**VLD1 – Vacuole localized DSC protein 1, Saccharomyces cerevisiae**

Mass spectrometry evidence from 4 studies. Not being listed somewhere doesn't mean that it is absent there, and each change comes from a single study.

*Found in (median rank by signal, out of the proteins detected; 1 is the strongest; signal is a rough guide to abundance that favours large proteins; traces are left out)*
cultured cells [no. 2800 of 4400 (2 studies, 2100 to 3500)]

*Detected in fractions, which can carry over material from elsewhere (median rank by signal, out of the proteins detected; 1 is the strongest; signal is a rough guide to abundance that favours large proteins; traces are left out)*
cultured cells, vacuolar membrane [no. 750 of 2600 (1 study)]

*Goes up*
Saccharomyces cerevisiae chemostat cultures at dilution rate 0.2 per hour; nitrogen limitation (C/N 30) vs carbon limitation: 1.3-fold (n=2)